# Heteroous nuclear ribonucleoprotein R (HNRNPR), Macaca mulatta

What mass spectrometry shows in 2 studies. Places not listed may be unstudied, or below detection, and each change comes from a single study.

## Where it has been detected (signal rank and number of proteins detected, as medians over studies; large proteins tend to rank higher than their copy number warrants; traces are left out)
- skin of back: #290 of 5300 (1 study)
- primary visual cortex: #430 of 1200 (1 study)
- entorhinal cortex: #500 of 1300 (1 study)
- dorsolateral prefrontal cortex: #660 of 1100 (1 study)
- femoral artery: #1300 of 3500 (1 study)
- facial skin: #1500 of 3400 (1 study)
- femoral vein: #1800 of 3300 (1 study)